# Homo sapiens CDKN1C, Cyclin-dependent kinase inhibitor 1C

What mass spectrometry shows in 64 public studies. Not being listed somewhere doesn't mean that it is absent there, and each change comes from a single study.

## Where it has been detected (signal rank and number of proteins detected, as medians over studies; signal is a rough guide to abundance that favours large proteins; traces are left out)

  stem cell-derived islets: #1200 of 4700 (1 study)
  iPSC-derived midbrain progenitor cells: #1600 of 6700 (1 study)
  trophoblast stem cells: #1600 of 5200 (2 studies, 1400 to 1700)
  hepatic progenitor cells: #1500 of 3400 (1 study)
  induced hepatocytes: #2100 of 5900 (1 study)
  glomerulus: #1500 of 2900 (2 studies, 1000 to 2000)
  Merkel cell carcinoma xenograft tumor (Homo sapiens with Mus musculus): #3400 of 11000 (1 study)
  JJN-3 cells: #3100 of 8400 (1 study)
  pancreatic islets: #2800 of 6900 (1 study)
  A375 cells: #3100 of 7400 (2 studies, 1700 to 4400)
  choroid plexus organoids: #3000 of 6300 (1 study)
  colon organoids: #3300 of 7500 (1 study)
  embryoid bodies: #3700 of 8900 (1 study)
  kidney organoids: #2400 of 3500 (1 study)
  lentoid bodies: #3800 of 8700 (1 study)
  WaGa cells (Homo sapiens with Merkel cell polyomavirus): #2800 of 4200 (1 study)
  iPSC-derived cardiomyocytes: #3600 of 6500 (3 studies, 3300 to 7300)
  iPSC-derived dopaminergic neurons: #4300 of 8800 (1 study)
  iPSC-derived retinal pigment epithelium: #4100 of 7600 (1 study)
  jejunal enteroids: #3800 of 6700 (1 study)
  EBC-1 cells: #4000 of 7100 (1 study)
  LM3 cells: #3700 of 5300 (1 study)
  SW480 cells: #4400 of 7500 (2 studies, 4000 to 4900)
  placenta barrier model: #4400 of 7200 (1 study)
  Huh7 cells: #4600 of 7200 (1 study)
  hESC-derived organoids: #4600 of 7200 (1 study)
  Ishikawa cells: #4600 of 6800 (1 study)
  HMC3 cells: #5100 of 8200 (1 study)
  foreskin fibroblasts: #5400 of 8800 (1 study)
  iPSC-derived neuronal cells: #5000 of 7600 (1 study)
  induced pluripotent stem cells: #5200 of 7800 (1 study)
  embryonic stem cells: #5600 of 8900 (1 study)
  induced neurons: #5300 of 7600 (1 study)

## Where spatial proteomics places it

  nucleus: NCI-H1975 cells

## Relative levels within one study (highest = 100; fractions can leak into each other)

  MDA-MB-157 cells 100, HCC1143 cells 71, CAL-51 cells 37, MCF7 cells 37, down to HCC1419 cells 24
  embryoid bodies 100, foreskin fibroblasts 45, embryonic stem cells 38
  KARPAS-45 cells 100, REH cells 81, RCH-ACV cells 72, TANOUE cells 71, down to BE-13 cells 13
  Hep3B cells 100, Huh7 cells 3, HepG2 cells 1, SNU-387 cells 1

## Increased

  human 22Rv1 prostate cancer cells vs human RWPE-1 benign prostate epithelial cells | 22Rv1 prostate cancer cells vs benign RWPE-1 cells, both in MEM | 3.7x (n=3)
  human A375 melanoma cells | gemcitabine plus JNK-IN-8 vs gemcitabine alone | 3.7x (n=3)
  human A549 lung adenocarcinoma cells | dexamethasone (1 µM, 48 h) vs untreated | 2.2x (n=4)
  embryoid bodies differentiated from human HS980 embryonic stem cells vs human HS980 embryonic stem cells | embryoid body differentiation vs undifferentiated stem cells | 2.6x (n=3)
  human HCC827 lung adenocarcinoma cells | gefitinib-resistant HCC827/GR vs parental HCC827 | quantified only in GR resistant (n=3)
  human HEK293T cells | MLN4924 vs DMSO in complete medium | 5x (n=4)
  human HEK293T cells | MG132 vs DMSO in cysteine-free medium | 1.8x (n=4)
  human HEK293T cells | MLN4924 vs DMSO in cysteine-free medium | 2.6x (n=4)
  human HMC3 microglial cells | Torin2 (24 h) vs DMSO | 2.5x (n=3)
  human HMC3 microglia cells | PLD3 knockout vs wild type | 1.8x (n=3)
  human HT-1080 fibrosarcoma cells | elesclomol with CuCl2 vs vehicle (DMSO) | 5.6x (n=3)
  induced hepatocytes differentiated from human iPSCs in culture vs human induced pluripotent stem cells | induced hepatocytes vs iPSCs, both control | quantified only in iHep control (n=5)
  H9 human embryonic stem cells differentiating into induced neurons by NGN2 induction | day 1 vs day 0 of neuronal differentiation | 1.8x (n=2)
  H9 human embryonic stem cells differentiating into induced neurons by NGN2 induction | day 2 vs day 0 of neuronal differentiation | 2.1x (n=2)
  H9 human embryonic stem cells differentiating into induced neurons by NGN2 induction | day 4 vs day 0 of neuronal differentiation | 2.2x (n=2)
  H9 human embryonic stem cells differentiating into induced neurons by NGN2 induction | day 6 vs day 0 of neuronal differentiation | 2.3x (n=2); this study has 3 more such comparisons
  human iPSC-derived cardiomyocytes | day 60 vs day 5 of maturation, cTnC D65A mutant | 2.6x (n=3)
  human Ff-I01 iPSCs differentiated into hepatocyte-like cells in 2D culture | day 11 of differentiation vs day 0 iPSCs | 7x (n=3)
  human Ff-I01 iPSCs differentiated into hepatocyte-like cells in 2D culture | day 13 of differentiation vs day 0 iPSCs | 9.2x (n=3)
  human Ff-I01 iPSCs differentiated into hepatocyte-like cells in 2D culture | day 17 of differentiation vs day 0 iPSCs | 2.1x (n=2)
  human Ff-I01 iPSCs differentiated into hepatocyte-like cells in 2D culture | day 21 of differentiation vs day 0 iPSCs | 4.7x (n=3)
  human K029A melanoma cells | chronic BRAF-inhibitor resistant vs parental, both DMSO-treated | 8.2x (n=3)
  human K562 cells with SNORD91A gene inactivated | PMA vs untreated, in SNORD91A-inactivated cells | quantified only in SNORD91A KO PMA (n=4)
  immortalized human KM155C25 skeletal muscle satellite cells | differentiation day 1 (24 h) vs proliferating myoblasts (day -1) | 4.5x (n=3)
  immortalized human KM155C25 skeletal muscle satellite cells | differentiation day 2 (48 h) vs proliferating myoblasts (day -1) | 4.7x (n=3)
  immortalized human KM155C25 skeletal muscle satellite cells | differentiation day 3 (72 h) vs proliferating myoblasts (day -1) | 3.1x (n=3)
  immortalized human KM155C25 skeletal muscle satellite cells | differentiation day 4 (96 h) vs proliferating myoblasts (day -1) | 2.4x (n=3)
  human NB1 neuroblastoma cells | ALKAL2 with lorlatinib vs ALKAL2 alone, 24 h | 1.7x (n=2)
  human PC3 prostate cancer cells vs human RWPE-1 benign prostate epithelial cells | PC3 prostate cancer cells vs benign RWPE-1 cells, both in MEM | 3.4x (n=3)

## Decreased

  human A375 melanoma cells | gemcitabine (20 nM, 24 h) vs untreated | 3.6x (n=3)
  human A375 melanoma cells | riboflavin-deficient vs 1 µM riboflavin medium, 144 h | 2.7x (n=5)
  differentiated epithelial cells of human colon organoids grown in vitro vs stem cells of human colon organoids grown in vitro | differentiated cells vs stem cells | 3.7x (n=3)
  human Hep3B hepatoma cells with endogenous PNPLA3 (HiBiT-tagged) | PNPLA3-I148M vs wild-type PNPLA3 | 1.3x (n=8)
  human Huh7 cells | 10 µM DUBTAC A1 (48 h) vs DMSO | 1.6x (n=3)
  human Huh7 hepatoma cells | 10 mM FAC vs untreated | 2.1x (n=4)
  human Huh7 hepatoma cells | 10 mM FAC with copper vs untreated | 1.6x (n=4)
  human LM3 hepatocellular carcinoma cells | MALAT1 knockdown vs negative control | 2x (n=3)
  human MEL202 uveal melanoma cells with SF3B1 R625G mutation | talazoparib (50 nM, 48 h) vs DMSO | 1.4x (n=3)
  primary human myotubes differentiated in culture from skeletal muscle myoblasts in serum-free medium | IGF1 supplementation vs none, day 3 of differentiation | 1.7x (n=4)
  primary human myotubes differentiated in culture from skeletal muscle myoblasts in serum-free medium | day 10 vs day 1 of differentiation, with IGF1 | 3.8x (n=4)
  human epithelial ovarian cancer cells | re-adherent cells vs spheroids | 1.5x (n=3)
  pancreatic cells differentiated in vitro from human embryonic stem cell line HUES8 | day 59 duct-like organoids vs day 13 pancreatic progenitors | 2.3x (n=3)
  neurons differentiated from human pluripotent stem cells | fragile X syndrome vs control | 1.5x (n=4)
  human SH-SY5Y neuroblastoma cells | differentiated vs undifferentiated, wild type | 3.5x (n=3)
  human SKOV3-IP1 ovarian cancer cells | 500 nM decitabine vs untreated | 2.6x (n=3)
  human SW620 colorectal adenocarcinoma cells vs human SW480 colorectal adenocarcinoma cells | SW620 vs SW480 cells | 1.6x (n=3)
  trophoblast organoids derived from human trophoblast stem cells | BAP1 overexpression vs control | 2x (n=3)

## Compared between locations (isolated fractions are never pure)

  Homo sapiens | islets vs exocrine tissue, non-pregnant | 3.5x higher (n=6)